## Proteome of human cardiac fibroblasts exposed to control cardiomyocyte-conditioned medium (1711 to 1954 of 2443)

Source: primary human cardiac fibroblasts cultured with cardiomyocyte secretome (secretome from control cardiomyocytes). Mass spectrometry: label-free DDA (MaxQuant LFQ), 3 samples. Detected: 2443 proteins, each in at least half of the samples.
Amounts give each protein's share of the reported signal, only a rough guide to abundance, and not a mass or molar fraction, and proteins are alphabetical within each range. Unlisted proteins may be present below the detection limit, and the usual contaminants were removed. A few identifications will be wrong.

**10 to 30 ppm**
• ABCF2
• ABCF3
• ABR
• ACOX3
• ACTR10
• ADAM10
• ADI1
• AGL
• AGTRAP
• AIDA
• ALDH1L1
• ANO10
• AP1S1
• APPL1
• ARHGEF7
• ARPP19
• ASCC3
• ASNS
• ATAD3B
• ATP6V1C1
• ATXN10
• BDH2
• BPNT2
• CAB39
• CARHSP1
• CASP3
• CBX5
• CCDC22
• CDK5RAP3
• CELF1
• CHMP5
• CHMP6
• CHTOP
• CNOT1
• CNPY2
• COPS8
• COPZ2
• CPD
• CPM
• CPPED1
• CPQ
• CPSF6
• CPSF7
• CPT2
• CRKL
• CSK
• CSNK2B
• CSPG4
• CSTF1
• CTNNA2
• DCTN3
• DERA
• DGLUCY
• DHCR7
• DHRS4
• DHRS7
• DHX29
• DNAJB1
• DNAJC11
• DNAJC7
• DNPH1
• DPP7
• DRG1
• DSP
• EBP
• EFEMP2
• EFHD2
• EIF2B3
• EIF2B4
• EIF4G3
• ELOC
• EMC2
• EPB41L1
• EPS8
• EXOC1
• EXOC2
• EXOC5
• FAHD2A/FAHD2B
• FAM3C
• FAM50A/FAM50B
• FHOD1
• FKBP15
• GALNT5
• GCLM
• GFPT2
• GIPC1
• GMPPA
• GNAQ
• GNB4
• GNPDA2
• GSK3B
• GTF2I
• GTPBP4
• HAGH
• HAPLN1
• HDGFL2
• HEBP1
• HERC4
• HLA-C
• HMGCL
• HOOK3
• IDH3B
• IDUA
• ISOC2
• KDELR1
• KGD4
• KPNA2
• KYAT3
• LAMA4
• LAMTOR2
• LGALS3BP
• LNPEP
• LNPK
• LOX
• LOXL1
• LOXL2
• LRRC17
• MAGT1
• MAOA
• MAP1A
• ME1
• MEAK7
• MEMO1
• MFAP4
• MIA3
• MMUT
• MRPL4
• MRTO4
• MTOR
• MTX1
• MVD
• MYO18A
• MYO9B
• NAGA
• NCBP1
• NDRG1
• NDUFA11
• NDUFA12
• NDUFA13
• NDUFB3
• NDUFB7
• NDUFS6
• NDUFS8
• NEGR1
• NEK9
• NFKB2
• NFS1
• NLN
• NME3
• NPTN
• NRP1
• NUCB1
• NUDCD1
• NUDT2
• NUP214
• NUP88
• PAIP1
• PBXIP1
• PDGFRB
• PDP1
• PELP1
• PIGK
• PIGS
• PIGT
• PKP2
• PLA2G15
• PLCD1
• PMVK
• PNN
• PNPLA6
• PPM1G
• PPP6C
• PRKACB
• PRPF40A
• PSMB8
• PSMD10
• PSPC1
• PSPH
• PTPN12
• PYCR2
• PYM1
• RAB13
• RAB35
• RAB4A
• RAB8A
• RAC2
• RAP2B
• RBM25
• RCN3
• RELA
• RFTN1
• RNF213
• RPL22L1
• RRAGC/RRAGD
• RRAS2
• SART3
• SELENOF
• SERPINB8
• SF3B4
• SF3B6
• SIGMAR1
• SLC25A13
• SLC25A4
• SLC39A14
• SLFN5
• SLK
• SMARCC2
• SNAP29
• SNRNP40
• SNTB2
• SRSF10
• SRSF11
• SRSF9
• STAM2
• STAT6
• STK24
• SULT1B1
• SUSD2
• TIMM50
• TMCO1
• TMEM119
• TMEM205
• TMTC3
• TMX1
• TOR1A
• TP53BP1
• TPBG
• TRA2A
• TSG101
• TSNAX
• TST
• TXNRD2
• UBE2Z
• UBXN1
• UCHL5
• UFM1
• UQCRQ
• USP15
• VPS45
• VPS4A
• VWA1
• WASF2
• YIF1A
• ZNF207